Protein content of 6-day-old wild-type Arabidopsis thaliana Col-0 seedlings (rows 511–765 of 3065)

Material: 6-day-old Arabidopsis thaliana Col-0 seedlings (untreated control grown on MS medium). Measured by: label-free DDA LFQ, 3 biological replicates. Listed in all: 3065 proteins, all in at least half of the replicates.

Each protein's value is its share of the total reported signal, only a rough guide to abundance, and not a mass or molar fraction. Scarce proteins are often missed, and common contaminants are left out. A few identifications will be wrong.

KETCH1 (ARM repeat superfamily protein) [Q93VS8]: 0.037%; HEME2 (Uroporphyrinogen decarboxylase 2, chloroplastic) [O22886]: 0.037%; GLN1-2 (Glutamine synthetase cytosolic isozyme 1-2) [Q8LCE1]: 0.037%; PER45 (Peroxidase 45) [Q96522]: 0.037%; At1g52360 (Coatomer subunit beta'-2) [Q9C827]: 0.037%; HSP70-10 (Heat shock 70 kDa protein 10, mitochondrial) [Q9LDZ0]: 0.037%; CAD9 (Probable cinnamyl alcohol dehydrogenase 9) [P42734]: 0.036%; rpl14 (Large ribosomal subunit protein uL14c) [P56792]: 0.036%; CYFBP (Fructose-1,6-bisphosphatase, cytosolic) [Q9MA79]: 0.036%; GLYR1 (Glyoxylate/succinic semialdehyde reductase 1) [Q9LSV0]: 0.036%; CDSP32 (Thioredoxin-like protein CDSP32, chloroplastic) [Q9SGS4]: 0.036%; At5g27670 (Probable histone H2A.5) [Q94F49]: 0.036%; EIF(ISO)4G1 (Eukaryotic translation initiation factor isoform 4G-1) [Q93ZT6]: 0.035%; APXS (L-ascorbate peroxidase S, chloroplastic/mitochondrial) [Q42592]: 0.035%; FKBP62 (Peptidyl-prolyl cis-trans isomerase FKBP62) [Q38931]: 0.035%; OSCA3.1 (Hyperosmolality-gated Ca2+ permeable channel 3.1) [Q9C8G5]: 0.035%; At1g33590 (Leucine-rich repeat (LRR) family protein) [F4HR88]: 0.035%.
TOC75-3 (Protein TOC75-3, chloroplastic) [Q9STE8]: 0.035%; rps4 (Small ribosomal subunit protein uS4c) [P56799]: 0.035%; PSAT1 (Phosphoserine aminotransferase 1, chloroplastic) [Q96255]: 0.035%; BGLC1 (Beta-D-glucan exohydrolase-like protein) [Q8W112]: 0.035%; ACC1 (Acetyl-CoA carboxylase 1) [Q38970]: 0.035%; SFGH (S-formylglutathione hydrolase) [Q8LAS8]: 0.035%; CPN10 (10 kDa chaperonin, mitochondrial) [P34893]: 0.035%; AATP2 (ADP,ATP carrier protein 2, chloroplastic) [P92935]: 0.035%; EMB1467 (NADH dehydrogenase [ubiquinone] iron-sulfur protein 1, mitochondrial) [Q9FGI6]: 0.035%; CBBY (CBBY-like protein) [Q94K71]: 0.035%; DHAD (Dihydroxy-acid dehydratase, chloroplastic) [Q9LIR4]: 0.035%; MOJ9.20 (Eukaryotic aspartyl protease family protein) [F4K5B9]: 0.034%; F17O14.21 (Putative elongation factor P (EF-P); 66839-65711) [Q9C9Y5]: 0.034%; WIN1 (Acetylornithine aminotransferase, chloroplastic/mitochondrial) [Q9M8M7]: 0.034%; BGLU44 (Beta-glucosidase 44) [Q9LV33]: 0.034%; RPT1A (26S proteasome regulatory subunit 7 homolog A) [Q9SSB5]: 0.034%; RPT3 (26S proteasome regulatory subunit 6B homolog) [Q9SEI4]: 0.034%.
ERD14 (Dehydrin ERD14) [P42763]: 0.034%; RPS3B (Small ribosomal subunit protein uS3y) [Q9M339]: 0.034%; At3g58140 (Phenylalanine--tRNA ligase, chloroplastic/mitochondrial) [Q94K73]: 0.034%; VHA-H (V-type proton ATPase subunit H) [Q9LX65]: 0.034%; At2g21870 (Probable ATP synthase 24 kDa subunit, mitochondrial) [Q9SJ12]: 0.034%; AHA2 (ATPase 2, plasma membrane-type) [P19456]: 0.034%; TIF3B1 (Eukaryotic translation initiation factor 3 subunit B) [Q9C5Z1]: 0.034%; At3g15360 (Thioredoxin M4, chloroplastic) [Q9SEU6]: 0.034%; GSTF6 (Glutathione S-transferase F6) [P42760]: 0.033%; PKP2 (Plastidial pyruvate kinase 2) [Q9FLW9]: 0.033%; RPN5A (26S proteasome non-ATPase regulatory subunit 12 homolog A) [Q9FIB6]: 0.033%; APA1 (Aspartic proteinase A1) [O65390]: 0.033%; SAR1A (Small COPII coat GTPase SAR1A) [O04834]: 0.033%; IPMS1 (2-isopropylmalate synthase 1, chloroplastic) [Q9LPR4]: 0.033%; At4g10480 (Nascent polypeptide-associated complex subunit alpha-like protein 4) [Q9SZY1]: 0.033%; RPS7C (Small ribosomal subunit protein eS7x) [Q8LD03]: 0.033%; MSD1 (Superoxide dismutase [Mn] 1, mitochondrial) [O81235]: 0.032%.
At1g70730 (Probable phosphoglucomutase, cytoplasmic 2) [Q9SGC1]: 0.032%; ALDH2C4 (Aldehyde dehydrogenase family 2 member C4) [Q56YU0]: 0.032%; At1g24360 (3-oxoacyl-[acyl-carrier-protein] reductase, chloroplastic) [P33207]: 0.032%; VTE3 (2-methyl-6-phytyl-1,4-hydroquinone methyltransferase, chloroplastic) [Q9LY74]: 0.032%; APS1 (ATP sulfurylase 1, chloroplastic) [Q9LIK9]: 0.032%; AKR2A (Ankyrin repeat domain-containing protein 2A) [Q9SAR5]: 0.032%; RPL21 (Large ribosomal subunit protein bL21c) [P51412]: 0.032%; THI1 (Thiamine thiazole synthase, chloroplastic) [Q38814]: 0.032%; GPX2 (Probable glutathione peroxidase 2) [O04922]: 0.032%; RFNR1 (Ferredoxin--NADP reductase, root isozyme 1, chloroplastic) [Q9M0V6]: 0.032%; OEP161 (Outer envelope pore protein 16-1, chloroplastic) [Q9ZV24]: 0.032%; ACO2 (Aconitate hydratase 2, mitochondrial) [Q94A28]: 0.032%; DOX1 (Alpha-dioxygenase 1) [Q9SGH6]: 0.032%; RD21A (Cysteine proteinase RD21A) [P43297]: 0.032%; CLPB3 (Chaperone protein ClpB3, chloroplastic) [Q9LF37]: 0.032%; TIF3E1 (Eukaryotic translation initiation factor 3 subunit E) [Q9C5Z3]: 0.032%; GRF9 (14-3-3-like protein GF14 mu) [Q96299]: 0.032%.
THRRS (Threonine--tRNA ligase, mitochondrial 1) [O04630]: 0.032%; PDIL1-4 (Protein disulfide isomerase-like 1-4) [Q9FF55]: 0.032%; ABCG36 (ABC transporter G family member 36) [Q9XIE2]: 0.031%; NAD7 (NADH dehydrogenase [ubiquinone] iron-sulfur protein 2) [P93306]: 0.031%; PYRE-F (Uridine 5'-monophosphate synthase) [Q42586]: 0.031%; BXL1 (Beta-D-xylosidase 1) [Q9FGY1]: 0.031%; SYNC1 (Asparagine--tRNA ligase, cytoplasmic 1) [Q9SW96]: 0.031%; PER34 (Peroxidase 34) [Q9SMU8]: 0.031%; CRT1 (Calreticulin-1) [O04151]: 0.031%; PME18 (Pectinesterase/pectinesterase inhibitor 18) [Q1JPL7]: 0.031%; AED3 (Aspartyl protease AED3) [O04496]: 0.031%; GAMMACA2 (Gamma carbonic anhydrase 2, mitochondrial) [Q9C6B3]: 0.031%; REC1 (Protein REDUCED CHLOROPLAST COVERAGE 1) [F4HS99]: 0.031%; At3g05900 (Neurofilament protein-like protein) [F4J9K9]: 0.031%; MDAR2 (Monodehydroascorbate reductase 2) [Q93WJ8]: 0.031%; CCT5 (T-complex protein 1 subunit epsilon) [O04450]: 0.031%; CCOAOMT1 (Caffeoyl-CoA O-methyltransferase 1) [O49499]: 0.031%.
RPL30C/RPL30A (Large ribosomal subunit protein eL30x) [Q9LSA3]: 0.031%; MET1 (Protein MET1, chloroplastic) [Q94BS2]: 0.031%; RPL31 (Large ribosomal subunit protein bL31c) [Q9FWS4]: 0.031%; SPDSYN1 (Spermidine synthase 1) [Q9ZUB3]: 0.031%; At1g60710 (Probable aldo-keto reductase 4) [Q93ZN2]: 0.031%; RPN2A (26S proteasome non-ATPase regulatory subunit 1 homolog A) [O48844]: 0.031%; CP29A (29 kDa ribonucleoprotein, chloroplastic) [Q43349]: 0.031%; ISPH (4-hydroxy-3-methylbut-2-enyl diphosphate reductase, chloroplastic) [Q94B35]: 0.031%; PER12 (Peroxidase 12) [Q96520]: 0.031%; PRXIIF (Peroxiredoxin-2F, mitochondrial) [Q9M7T0]: 0.031%; DIT1 (Dicarboxylate transporter 1, chloroplastic) [Q9LXV3]: 0.031%; GLDP2 (Glycine dehydrogenase (decarboxylating) 2, mitochondrial) [O80988]: 0.03%; RPN3A (26S proteasome non-ATPase regulatory subunit 3 homolog A) [Q9LNU4]: 0.03%; PAG1 (Proteasome subunit alpha type-3) [O23715]: 0.03%; RPS9 (Small ribosomal subunit protein uS9c) [Q9XJ27]: 0.03%; AGP31 (Non-classical arabinogalactan protein 31) [Q9FZA2]: 0.03%; PBA1 (Proteasome subunit beta type-6) [Q8LD27]: 0.03%.
At4g10320 (Isoleucine--tRNA ligase, cytoplasmic) [F4JLM5]: 0.03%; EMB1027 (Arginine--tRNA ligase, chloroplastic/mitochondrial) [O23247]: 0.03%; GPX6 (Probable phospholipid hydroperoxide glutathione peroxidase 6, mitochondrial) [O48646]: 0.03%; PUMP1 (Mitochondrial uncoupling protein 1) [O81845]: 0.03%; COR47 (Dehydrin COR47) [P31168]: 0.03%; DRP1A (Phragmoplastin DRP1A) [P42697]: 0.03%; AT2S4 (2S seed storage protein 4) [P15460]: 0.03%; PER57 (Peroxidase 57) [Q43729]: 0.03%; APT1 (Adenine phosphoribosyltransferase 1, chloroplastic) [P31166]: 0.03%; ESM1 (GDSL esterase/lipase ESM1) [Q9LJG3]: 0.03%; PICC (Early endosome antigen) [F4ISU2]: 0.03%; YMF19 (ATP synthase protein YMF19) [P93303]: 0.03%; EMB3147 (EMBRYO DEFECTIVE 3147) [Q8RU07]: 0.03%; MTHFR2 (Methylenetetrahydrofolate reductase (NADH) 2) [O80585]: 0.03%; TPT (Triose phosphate/phosphate translocator TPT, chloroplastic) [Q9ZSR7]: 0.029%; TLL1 (At1g45200) [Q8L7S1]: 0.029%; TIF3C1 (Eukaryotic translation initiation factor 3 subunit C) [O49160]: 0.029%.
RGP2 (UDP-arabinopyranose mutase 2) [Q9LFW1]: 0.029%; RPL29 (Large ribosomal subunit protein uL29c) [Q9FJP3]: 0.029%; BFRUCT3 (Acid beta-fructofuranosidase 3, vacuolar) [Q43348]: 0.029%; LYSA2 (Diaminopimelate decarboxylase 2, chloroplastic) [Q94A94]: 0.029%; RPN6 (26S proteasome non-ATPase regulatory subunit 11 homolog) [Q9LP45]: 0.029%; RPL38A (Large ribosomal subunit protein eL38z/eL38y) [O22860]: 0.029%; EMB1241 (GrpE protein homolog) [Q94K56]: 0.029%; F13I12.120 (Thylakoid soluble phosphoprotein) [Q9SD66]: 0.029%; At1g14810 (aspartate-semialdehyde dehydrogenase) [Q8VYI4]: 0.029%; RPL32A (Large ribosomal subunit protein eL32z) [P49211]: 0.029%; PURA (Adenylosuccinate synthetase, chloroplastic) [Q96529]: 0.029%; At1g03680 (Thioredoxin M1, chloroplastic) [O48737]: 0.029%; SQD1 (UDP-sulfoquinovose synthase, chloroplastic) [O48917]: 0.029%; PAP3 (Probable plastid-lipid-associated protein 3, chloroplastic) [O82291]: 0.029%; At3g62120 (Proline--tRNA ligase, cytoplasmic) [Q9M1R2]: 0.029%; ACBP6 (Acyl-CoA-binding domain-containing protein 6) [P57752]: 0.028%; ACLA-1 (ATP-citrate synthase alpha chain protein 1) [Q9SGY2]: 0.028%.
At2g33210 (Chaperonin CPN60-like 1, mitochondrial) [Q8L7B5]: 0.028%; BTR1 (Protein BTR1) [Q9LZ82]: 0.028%; PAP8 (Probable plastid-lipid-associated protein 8, chloroplastic) [Q941D3]: 0.028%; At3g24170 (Glutathione reductase, cytosolic) [P48641]: 0.028%; RPL27 (Large ribosomal subunit protein bL27c) [Q9FLN4]: 0.028%; SECA1 (Protein translocase subunit SECA1, chloroplastic) [Q9SYI0]: 0.028%; At5g13850 (Nascent polypeptide-associated complex subunit alpha-like protein 3) [Q6ICZ8]: 0.028%; PRXIIB (Peroxiredoxin-2B) [Q9XEX2]: 0.028%; DRP2B (Dynamin-2B) [Q9LQ55]: 0.028%; PFP-BETA1 (Pyrophosphate--fructose 6-phosphate 1-phosphotransferase subunit beta 1) [Q8W4M5]: 0.028%; RPS17 (Small ribosomal subunit protein uS17c) [P16180]: 0.028%; CRB (12S seed storage protein CRB) [P15456]: 0.028%; EMB86 (Alanine--tRNA ligase, chloroplastic/mitochondrial) [Q9FFC7]: 0.028%; RPL27C (Large ribosomal subunit protein eL27x) [P51419]: 0.028%; PBF1 (Proteasome subunit beta type-1) [P42742]: 0.028%; rpl16 (Large ribosomal subunit protein uL16c) [P56793]: 0.028%; IAR4 (Pyruvate dehydrogenase E1 component subunit alpha-2, mitochondrial) [Q8H1Y0]: 0.028%.
PDIL1-2 (Protein disulfide isomerase-like 1-2) [Q9SRG3]: 0.028%; STR9 (Rhodanese-like domain-containing protein 9, chloroplastic) [O48529]: 0.027%; At1g04040 (At1g04040/F21M11_2) [Q9ZWC4]: 0.027%; OST48 (Dolichyl-diphosphooligosaccharide--protein glycosyltransferase 48 kDa subunit) [Q944K2]: 0.027%; RPS10B (Small ribosomal subunit protein eS10y) [Q9FFS8]: 0.027%; At1g78830 (EP1-like glycoprotein 2) [Q9ZVA2]: 0.027%; SAP2 (Eukaryotic aspartyl protease family protein) [Q9ZVS4]: 0.027%; FAB2 (Stearoyl-[acyl-carrier-protein] 9-desaturase 7, chloroplastic) [O22832]: 0.027%; IMDH2 (3-isopropylmalate dehydrogenase 2, chloroplastic) [P93832]: 0.027%; SDH1-1 (Succinate dehydrogenase [ubiquinone] flavoprotein subunit 1, mitochondrial) [O82663]: 0.027%; BCAT3 (Branched-chain-amino-acid aminotransferase 3, chloroplastic) [Q9M401]: 0.027%; UXS3 (UDP-glucuronic acid decarboxylase 3) [Q9FIE8]: 0.027%; At5g14910 (AT5g14910/F2G14_30) [Q93VK7]: 0.027%; JAL35 (Jacalin-related lectin 35) [O04309]: 0.026%; DHQS (3-dehydroquinate synthase, chloroplastic) [Q8VYV7]: 0.026%; GEP (Probable glutamyl endopeptidase, chloroplastic) [Q8VZF3]: 0.026%; RPN7 (26S proteasome non-ATPase regulatory subunit 6 homolog) [Q93Y35]: 0.026%.
CSY4 (Citrate synthase 4, mitochondrial) [P20115]: 0.026%; NMT2 (Phosphoethanolamine N-methyltransferase 2) [Q944H0]: 0.026%; PAE1 (Proteasome subunit alpha type-5-A) [O81149]: 0.026%; GPX1 (Phospholipid hydroperoxide glutathione peroxidase 1, chloroplastic) [P52032]: 0.026%; RABA1C/RABA1F (Ras-related protein RABA1c) [Q9FK68]: 0.026%; SAHH2 (Adenosylhomocysteinase 2) [Q9LK36]: 0.026%; RACK1B (Small ribosomal subunit protein RACK1y) [Q9C4Z6]: 0.026%; KPNB1 (Importin subunit beta-1) [Q9FJD4]: 0.026%; At2g45300 (3-phosphoshikimate 1-carboxyvinyltransferase, chloroplastic) [P05466]: 0.026%; RPS2B/RPS2A (Small ribosomal subunit protein uS5y/uS5u/uS5v) [Q93VB8]: 0.026%; CP33 (RNA-binding protein CP33, chloroplastic) [Q39061]: 0.026%; SBT1.7 (Subtilisin-like protease SBT1.7) [O65351]: 0.026%; At4g02530 (Thylakoid lumenal 16.5 kDa protein, chloroplastic) [O22773]: 0.026%; IMPA2 (Importin subunit alpha-2) [F4JL11]: 0.026%; PSAH1/PSAH2 (Photosystem I reaction center subunit VI-1, chloroplastic) [Q9SUI7]: 0.026%; PIP1-1 (Aquaporin PIP1-1) [P61837]: 0.026%; EIF2 (protein-synthesizing GTPase) [O64490]: 0.026%.
PAB4 (Polyadenylate-binding protein 4) [O22173]: 0.025%; At5g55070 (Dihydrolipoyllysine-residue succinyltransferase component of 2-oxoglutarate dehydrogenase complex 1, mitochondrial) [Q9FLQ4]: 0.025%; ATHA2-1 (F17A17.37 protein) [Q9SFB1]: 0.025%; DHS1 (Phospho-2-dehydro-3-deoxyheptonate aldolase 1, chloroplastic) [P29976]: 0.025%; At1g29670 (GDSL esterase/lipase At1g29670) [Q9C7N4]: 0.025%; NOP56 (Nucleolar protein 56) [Q9SGT7]: 0.025%; rps12-A (Small ribosomal subunit protein uS12cz/uS12cy) [P62126]: 0.025%; ENODL2 (Early nodulin-like protein 2) [Q9T076]: 0.025%; CAD4 (Cinnamyl alcohol dehydrogenase 4) [P48523]: 0.025%; TUBB5 (Tubulin beta-5 chain) [P29513]: 0.025%; CLPC2 (Chaperone protein ClpC2, chloroplastic) [Q9SXJ7]: 0.025%; SHM3 (Serine hydroxymethyltransferase 3, chloroplastic) [Q94JQ3]: 0.025%; RPL36C (Large ribosomal subunit protein eL36x) [Q9LZ57]: 0.025%; PIP2-7 (Aquaporin PIP2-7) [P93004]: 0.025%; MFP1 (MAR-binding filament-like protein 1) [Q9LW85]: 0.025%; At4g31340 (Uncharacterized protein AT4g31340) [O49583]: 0.025%; At4g22670 (FAM10 family protein At4g22670) [Q93YR3]: 0.025%.
RPL24 (Large ribosomal subunit protein uL24c) [P92959]: 0.025%; GWD1 (Alpha-glucan water dikinase 1, chloroplastic) [Q9SAC6]: 0.025%; PAD1 (Proteasome subunit alpha type-7-A) [P30186]: 0.025%; RPN12A (26S proteasome non-ATPase regulatory subunit 8 homolog A) [Q9SGW3]: 0.025%; EMB3003 (Dihydrolipoyllysine-residue acetyltransferase component 5 of pyruvate dehydrogenase complex, chloroplastic) [Q9C8P0]: 0.025%; MLS (Malate synthase) [Q9LZC3]: 0.025%; NAA15 (N-terminal acetyltransferase A complex auxiliary subunit NAA15) [Q8VZM1]: 0.025%; At5g27470 (Serine--tRNA ligase, cytoplasmic) [Q39230]: 0.024%; NIA2 (Nitrate reductase [NADH] 2) [P11035]: 0.024%; TSB1/TSB2 (Tryptophan synthase beta chain 1, chloroplastic) [P14671]: 0.024%; TRXM2 (Thioredoxin M2, chloroplastic) [Q9SEU8]: 0.024%; TIF3F1 (Eukaryotic translation initiation factor 3 subunit F) [O04202]: 0.024%; RANBP1A (Ran-binding protein 1 homolog a) [Q9LMK7]: 0.024%; CBR2 (NADH-cytochrome b5 reductase-like protein) [P83291]: 0.024%; At1g73230 (Nascent polypeptide-associated complex subunit beta) [Q9CAT7]: 0.024%; GLL22 (GDSL esterase/lipase 22) [Q1H583]: 0.024%; At3g26450 (Major latex protein, putative) [Q9LIN0]: 0.024%.
QCR7-1 (Cytochrome b-c1 complex subunit 7-1, mitochondrial) [Q9SUU5]: 0.024%; RPS5B (Small ribosomal subunit protein uS7y) [P51427]: 0.024%; G6PD2 (Glucose-6-phosphate 1-dehydrogenase 2, chloroplastic) [Q9FY99]: 0.023%; At3g02730 (Thioredoxin F1, chloroplastic) [Q9XFH8]: 0.023%; PAE7 (Pectin acetylesterase 7) [Q940J8]: 0.023%; GAD2 (Glutamate decarboxylase 2) [Q42472]: 0.023%; BETAB-AD (Beta-adaptin-like protein B) [Q9SUS3]: 0.023%; PNSL5 (Photosynthetic NDH subunit of lumenal location 5, chloroplastic) [Q9ASS6]: 0.023%; PAF1 (Proteasome subunit alpha type-1-A) [P34066]: 0.023%; VIPP1 (Membrane-associated protein VIPP1, chloroplastic) [O80796]: 0.023%; At1g17220 (Translation initiation factor IF-2, chloroplastic) [Q9SHI1]: 0.023%; DPE2 (4-alpha-glucanotransferase DPE2) [Q8RXD9]: 0.023%; FDH (3-ketoacyl-CoA synthase 10) [Q570B4]: 0.023%; ALDH3F1 (Aldehyde dehydrogenase family 3 member F1) [Q70E96]: 0.023%; RPL35AB (Large ribosomal subunit protein eL33z) [Q9FZH0]: 0.023%; PHB2 (Prohibitin-2, mitochondrial) [Q9ZNT7]: 0.023%; F14P3.15 (Eukaryotic translation initiation factor 3 subunit M) [Q8W4A0]: 0.023%.
SDH (Sorbitol dehydrogenase) [Q9FJ95]: 0.023%; RPL7AB (Large ribosomal subunit protein eL8y) [Q9LZH9]: 0.023%; PSAE2 (Photosystem I reaction center subunit IV B, chloroplastic) [Q9S714]: 0.023%; PPI1 (Proton pump-interactor 1) [O23144]: 0.023%; At5g05010 (Coatomer subunit delta) [Q93Y22]: 0.023%; CYTB5-E (Cytochrome b5 isoform E) [Q42342]: 0.023%; OEP6 (At3g63160) [Q9M1X3]: 0.023%; At1g68590 (Small ribosomal subunit protein cS23z) [Q9SX22]: 0.023%; At1g16080 (Nuclear protein) [Q9S9M7]: 0.023%; VHA-d2 (V-type proton ATPase subunit d2) [Q9LHA4]: 0.022%; AER (NADPH-dependent oxidoreductase 2-alkenal reductase) [Q39172]: 0.022%; ENO1 (Enolase 1, chloroplastic) [Q9C9C4]: 0.022%; At2g40290 (Eukaryotic translation initiation factor 2 subunit alpha homolog) [Q9SIZ2]: 0.022%; FIB1 (rRNA 2'-O-methyltransferase fibrillarin 1) [Q9FEF8]: 0.022%; GDPDL3 (Glycerophosphodiester phosphodiesterase GDPDL3) [Q9SZ11]: 0.022%; PAP6 (Plastid-lipid-associated protein 6, chloroplastic) [Q9LW57]: 0.022%; RABH1B/RABH1E (Ras-related protein RABH1b) [O80501]: 0.022%.